# PP_3593 Amino acid ABC transporter, periplasmic binding protein in Pseudomonas putida [Q88GX4]

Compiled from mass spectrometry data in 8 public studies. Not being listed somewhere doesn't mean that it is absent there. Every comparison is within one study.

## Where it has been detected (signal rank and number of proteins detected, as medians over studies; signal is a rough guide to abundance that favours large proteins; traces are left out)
* cultured cells	#570 of 2400 (6 studies, 500 to 2000)

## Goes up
* Pseudomonas putida KT2440 wild-type cells carrying plasmid pTE518; 1 g/L isoprenol vs glucose: 5.3x (n=2)
* Pseudomonas putida KT2440 wild-type cells carrying plasmid pTE518; 2 g/L isoprenol vs glucose: 9.1x (n=2)

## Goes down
* engineered Pseudomonas putida KT2440 strain grown in M9 minimal medium; p-coumarate added to D-alanine and L-malate vs D-alanine and L-malate alone: quantified only in alanine + malate (n=3)
* Pseudomonas putida KT2440 cells in early exponential growth; 30 mM NaF vs no NaF in PP_3125 deletion: 1.8x (n=3)
* Pseudomonas putida KT2440 cells; 0.5 uM PQQ vs DMSO, start-phase culture: 1.8x (n=4)

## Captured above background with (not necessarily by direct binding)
* Pseudomonas putida KT2440 cells labeled in situ and enriched on streptavidin; PQQ8 probe vs native PQQ: 2.1x (n=4)